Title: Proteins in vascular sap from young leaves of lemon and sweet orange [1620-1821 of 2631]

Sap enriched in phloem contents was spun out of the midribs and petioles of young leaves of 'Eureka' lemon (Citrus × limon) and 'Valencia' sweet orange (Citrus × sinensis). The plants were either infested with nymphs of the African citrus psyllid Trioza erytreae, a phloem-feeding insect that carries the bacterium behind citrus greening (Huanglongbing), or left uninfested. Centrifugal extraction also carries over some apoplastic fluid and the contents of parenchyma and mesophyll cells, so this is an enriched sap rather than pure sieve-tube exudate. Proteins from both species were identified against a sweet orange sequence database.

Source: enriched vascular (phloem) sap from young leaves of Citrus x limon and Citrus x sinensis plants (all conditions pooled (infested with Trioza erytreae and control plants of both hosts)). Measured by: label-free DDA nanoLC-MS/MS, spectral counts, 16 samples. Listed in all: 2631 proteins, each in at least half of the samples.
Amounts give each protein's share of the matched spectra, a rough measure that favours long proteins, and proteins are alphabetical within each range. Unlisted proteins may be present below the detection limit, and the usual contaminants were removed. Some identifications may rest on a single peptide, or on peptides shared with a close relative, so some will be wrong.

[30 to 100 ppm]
gene	protein
CISIN_1g0001142mg	RNA helicase
CISIN_1g000235mg	DNA-directed RNA polymerase subunit
CISIN_1g000269mg	GYF domain-containing protein
CISIN_1g0011592mg	WD_REPEATS_REGION domain-containing protein
CISIN_1g0019732mg	NBD_C domain-containing protein
CISIN_1g002121mg	Protein kinase domain-containing protein
CISIN_1g002255mg	Protein kinase domain-containing protein
CISIN_1g0025772mg	Kinesin-like protein
CISIN_1g0026781mg	Not3 domain-containing protein
CISIN_1g003044mg	Beta-galactosidase
CISIN_1g003776mg	Methyltransferase
CISIN_1g003897mg	galactinol--sucrose galactosyltransferase
CISIN_1g0040121mg	Nudix hydrolase domain-containing protein
CISIN_1g004080mg	Amine oxidase
CISIN_1g0058652mg	Phosphoenolpyruvate carboxykinase (ATP)
CISIN_1g005888mg	Uncharacterized protein
CISIN_1g0059002mg	Molybdopterin molybdenumtransferase
CISIN_1g006318mg	DUF4091 domain-containing protein
CISIN_1g006398mg	RRM domain-containing protein
CISIN_1g006817mg	5'-nucleotidase
CISIN_1g0071331mg	fn3_PAP domain-containing protein
CISIN_1g007357mg	PDZ_3 domain-containing protein
CISIN_1g007857mg	Uncharacterized protein
CISIN_1g007895mg	non-specific serine/threonine protein kinase
CISIN_1g008799mg	Laccase
CISIN_1g009054mg	Uncharacterized protein
CISIN_1g009287mg	Calnexin
CISIN_1g0096311mg	Uncharacterized protein
CISIN_1g0098731mg	GMC_OxRdtase_N domain-containing protein
CISIN_1g010379mg	K Homology domain-containing protein
CISIN_1g0104472mg	Uncharacterized protein
CISIN_1g0104972mg	Senescence domain-containing protein
CISIN_1g010751mg	Glutamate--cysteine ligase
CISIN_1g010850mg	GHMP kinase C-terminal domain-containing protein
CISIN_1g010896mg	PKS_KS domain-containing protein
CISIN_1g011125mg	Pectate lyase superfamily protein domain-containing protein
CISIN_1g011381mg	Glycosyltransferase
CISIN_1g0114112mg	histidinol dehydrogenase
CISIN_1g0114691mg	Uncharacterized protein
CISIN_1g011700mg	Pyr_redox_2 domain-containing protein
CISIN_1g0117071mg	NAD-dependent epimerase/dehydratase domain-containing protein
CISIN_1g0117381mg	Peptidase S10 serine carboxypeptidase
CISIN_1g012205mg	Serine carboxypeptidase-like 7
CISIN_1g0124843mg	Uncharacterized protein
CISIN_1g012652mg	EF-hand domain-containing protein
CISIN_1g012750mg	Glutamate dehydrogenase
CISIN_1g012780mg	ARID domain-containing protein
CISIN_1g0132242mg	E2_bind domain-containing protein
CISIN_1g013267mg	RRM domain-containing protein
CISIN_1g013332mg	M20_dimer domain-containing protein
CISIN_1g0133462mg	Uncharacterized protein
CISIN_1g013464mg	Mannose-6-phosphate isomerase
CISIN_1g013641mg	M20_dimer domain-containing protein
CISIN_1g013672mg	Peptidase A1 domain-containing protein
CISIN_1g013928mg	Pyruvate dehydrogenase E1 component subunit alpha
CISIN_1g014126mg	BRCC36_C domain-containing protein
CISIN_1g014218mg	phenylalanine--tRNA ligase
CISIN_1g014311mg	CMP/dCMP-type deaminase domain-containing protein
CISIN_1g014426mg	Cellulase domain-containing protein
CISIN_1g014492mg	Aminotran_1_2 domain-containing protein
CISIN_1g015066mg	S1 motif domain-containing protein
CISIN_1g015091mg	RRM domain-containing protein
CISIN_1g0152012mg	Uroporphyrinogen decarboxylase
CISIN_1g015543mg	VWFA domain-containing protein
CISIN_1g015695mg	CR-type domain-containing protein
CISIN_1g015770mg	Uncharacterized protein
CISIN_1g0158382mg	C6H2-type domain-containing protein
CISIN_1g01611221mg	VHS domain-containing protein
CISIN_1g0163111mg	SERPIN domain-containing protein
CISIN_1g0168641mg	OBG-type G domain-containing protein
CISIN_1g017052mg	Enoyl reductase (ER) domain-containing protein
CISIN_1g018157mg	GrpE protein homolog
CISIN_1g018195mg	Lipase_GDSL domain-containing protein
CISIN_1g0182131mg	6-phosphogluconate dehydrogenase NADP-binding domain-containing protein
CISIN_1g018672mg	PPM-type phosphatase domain-containing protein
CISIN_1g0190931mg	Amidohydro-rel domain-containing protein
CISIN_1g0192001mg	Aldo_ket_red domain-containing protein
CISIN_1g019339mg	Farnesyl diphosphate synthase
CISIN_1g0196812mg	Uncharacterized protein
CISIN_1g019716mg	AT-hook motif nuclear-localized protein
CISIN_1g0197951mg	NAD(P)-bd_dom domain-containing protein
CISIN_1g020081mg	Glutaredoxin domain-containing protein
CISIN_1g0203062mg	uracil phosphoribosyltransferase
CISIN_1g020358mg	Uncharacterized protein
CISIN_1g020639mg	PAP_fibrillin domain-containing protein
CISIN_1g020874mg	Uncharacterized protein
CISIN_1g021202mg	Uncharacterized protein
CISIN_1g021412mg	Glucose-6-phosphate 1-epimerase
CISIN_1g021430mg	Peroxidase
CISIN_1g021476mg	COP9 signalosome complex subunit 6
CISIN_1g0217142mg	Phos_pyr_kin domain-containing protein
CISIN_1g021866mg	Serine/threonine-protein phosphatase
CISIN_1g021869mg	S5 DRBM domain-containing protein
CISIN_1g0219952mg	Uncharacterized protein
CISIN_1g022181mg	Vacuolar protein sorting-associated protein 26A
CISIN_1g0225142mg	Large ribosomal subunit protein uL18 C-terminal eukaryotes domain-containing protein
CISIN_1g022551mg	ATP-dependent Clp protease proteolytic subunit
CISIN_1g0233242mg	S-formylglutathione hydrolase
CISIN_1g023327mg	PPM-type phosphatase domain-containing protein
CISIN_1g023354mg	cobW domain-containing protein
CISIN_1g023370mg	Uncharacterized protein
CISIN_1g023449mg	Riboflavin synthase
CISIN_1g023541mg	Cyclase family protein
CISIN_1g023857mg	RRF domain-containing protein
CISIN_1g024230mg	(21S)-21-acetoxyl-apo-melianone synthase SDR
CISIN_1g024293mg	Pyridoxal phosphate homeostasis protein
CISIN_1g024350mg	O-methyltransferase domain-containing protein
CISIN_1g024420mg	nicotinate phosphoribosyltransferase
CISIN_1g024628mg	Glycoside hydrolase family 19 catalytic domain-containing protein
CISIN_1g024710mg	PsbP domain-containing protein
CISIN_1g024728mg	GRAM domain-containing protein
CISIN_1g024760mg	Proteasome assembly chaperone 1
CISIN_1g024897mg	14_3_3 domain-containing protein
CISIN_1g0249172mg	Pribosyltran domain-containing protein
CISIN_1g025027mg	DLH domain-containing protein
CISIN_1g025043mg	Saposin A-type domain-containing protein
CISIN_1g025054mg	NmrA domain-containing protein
CISIN_1g025080mg	Terpene_synth_C domain-containing protein
CISIN_1g025808mg	Expansin-like B1
CISIN_1g026104mg	CAP-Gly domain-containing protein
CISIN_1g0264181mg	Cinnamoyl-CoA reductase
CISIN_1g027426mg	Proteasome subunit beta
CISIN_1g027515mg	RRM domain-containing protein
CISIN_1g027634mg	glutathione transferase
CISIN_1g027682mg	Alpha-N-acetylglucosaminidase N-terminal domain-containing protein
CISIN_1g028148mg	NAC-A/B domain-containing protein
CISIN_1g028238mg	Uncharacterized protein
CISIN_1g028761mg	NAC-A/B domain-containing protein
CISIN_1g028777mg	SIS domain-containing protein
CISIN_1g029052mg	Large ribosomal subunit protein uL6 alpha-beta domain-containing protein
CISIN_1g029526mg	Fructose-bisphosphate aldolase
CISIN_1g029569mg	Uncharacterized protein
CISIN_1g029866mg	Thioredoxin domain-containing protein
CISIN_1g030095mg	UBIQUITIN_CONJUGAT_2 domain-containing protein
CISIN_1g030453mg	DUF538 domain-containing protein
CISIN_1g030573mg	Peptidylprolyl isomerase
CISIN_1g030642mg	Glyco_hydro_19_cat domain-containing protein
CISIN_1g030678mg	DUF538 domain-containing protein
CISIN_1g030759mg	Bet v I/Major latex protein domain-containing protein
CISIN_1g030815mg	AB hydrolase-1 domain-containing protein
CISIN_1g030854mg	Uncharacterized protein
CISIN_1g0310772mg	Uncharacterized protein
CISIN_1g0311092mg	Uncharacterized protein
CISIN_1g031174mg	Aldo_ket_red domain-containing protein
CISIN_1g031474mg	Uncharacterized protein
CISIN_1g031656mg	Uncharacterized protein
CISIN_1g0318371mg	Superoxide dismutase
CISIN_1g031982mg	UBIQUITIN_CONJUGAT_2 domain-containing protein
CISIN_1g0321521mg	Bet_v_1 domain-containing protein
CISIN_1g0326361mg	Glyco_hydro_19_cat domain-containing protein
CISIN_1g033277mg	Protein SPIRAL1-like 3
CISIN_1g033564mg	Pentapeptide repeat-containing protein
CISIN_1g034261mg	Cysteine proteinase inhibitor
CISIN_1g034361mg	PPM-type phosphatase domain-containing protein
CISIN_1g034400mg	Ribosomal protein L37
CISIN_1g034883mg	Ubiquitin-fold modifier 1
CISIN_1g034904mg	Uncharacterized protein
CISIN_1g035463mg	40S ribosomal protein S28
CISIN_1g0363871mg	PSII_BNR domain-containing protein
CISIN_1g036470mg	MINDY_DUB domain-containing protein
CISIN_1g037128mg	Uncharacterized protein
CISIN_1g0374611mg	Ubiquitin carboxyl-terminal hydrolase
CISIN_1g037982mg	PMEI domain-containing protein
CISIN_1g038262mg	Lipase_GDSL domain-containing protein
CISIN_1g038881mg	Subtilisin-like protease
CISIN_1g039044mg	WD_REPEATS_REGION domain-containing protein
CISIN_1g039146mg	PK_C domain-containing protein
CISIN_1g039466mg	FMN hydroxy acid dehydrogenase domain-containing protein
CISIN_1g039546mg	WEB family protein
CISIN_1g039575mg	Extensin domain-containing protein
CISIN_1g039578mg	60S ribosomal protein L27
CISIN_1g039892mg	Peroxidase
CISIN_1g040067mg	FHA domain-containing protein
CISIN_1g040474mg	TYR_PHOSPHATASE_2 domain-containing protein
CISIN_1g040558mg	Subtilisin-like protease fibronectin type-III domain-containing protein
CISIN_1g040616mg	Aldo_ket_red domain-containing protein
CISIN_1g041011mg	Peptidase C1A papain C-terminal domain-containing protein
CISIN_1g041464mg	Basic secretory protease
CISIN_1g041482mg	Uncharacterized protein
CISIN_1g0415081mg	Rab-GAP TBC domain-containing protein
CISIN_1g042478mg	Large ribosomal subunit protein uL11c
CISIN_1g042484mg	Subtilisin-like protease fibronectin type-III domain-containing protein
CISIN_1g042725mg	Peptidase A1 domain-containing protein
CISIN_1g042826mg	glutathione transferase
CISIN_1g043287mg	Abhydrolase_3 domain-containing protein
CISIN_1g044168mg	Uncharacterized protein
CISIN_1g044183mg	FAS1 domain-containing protein
CISIN_1g044604mg	Phosphoribulokinase/uridine kinase domain-containing protein
CISIN_1g044923mg	(21S)-21-acetoxyl-apo-melianone synthase SDR
CISIN_1g045076mg	DJ-1_PfpI domain-containing protein
CISIN_1g045895mg	Glyco_hydro_3_C domain-containing protein
CISIN_1g045922mg	EGF-like domain-containing protein
CISIN_1g045960mg	Uncharacterized protein
CISIN_1g0465681mg	PWWP domain-containing protein
CISIN_1g0467891mg	Carbohydrate kinase PfkB domain-containing protein
CISIN_1g0468211mg	Branched-chain amino acid aminotransferase
CISIN_1g046985mg	Uncharacterized protein
CISIN_1g047355mg	WD_REPEATS_REGION domain-containing protein
CISIN_1g047888mg	Thiamine pyrophosphokinase
CISIN_1g047998mg	AA_TRNA_LIGASE_II domain-containing protein
CISIN_1g048767mg	Nuclear matrix constituent protein 1-like protein
GCP2	Probable tRNA N6-adenosine threonylcarbamoyltransferase